**Q9WTT1 (Antithrombin III), Cavia porcellus**

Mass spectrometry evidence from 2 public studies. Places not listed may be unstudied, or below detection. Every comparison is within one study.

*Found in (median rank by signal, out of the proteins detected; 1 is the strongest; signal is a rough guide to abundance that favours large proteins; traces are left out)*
choroid	#47 of 6700 (1 study)
sclera	#77 of 6100 (1 study)
cochlea	#200 of 1300 (1 study)
retina	#2100 of 6600 (1 study)